# Caenorhabditis elegans Ubiquitin-related modifier 1 homolog (urm-1)

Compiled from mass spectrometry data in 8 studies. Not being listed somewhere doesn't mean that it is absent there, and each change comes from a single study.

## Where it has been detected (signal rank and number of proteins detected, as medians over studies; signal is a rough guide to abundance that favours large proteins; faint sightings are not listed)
whole body; #1200 of 5100 (3 studies, 590 to 1600)
L4 larva; #1900 of 6000 (1 study)
young adult; #1700 of 4900 (1 study)
whole organism; #2000 of 4800 (2 studies, 1100 to 2900)
whole animal; #3900 of 6000 (1 study)

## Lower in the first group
day 15 vs day 1 of adulthood, wild type — whole adult C. elegans worms — 1.5× (n=4)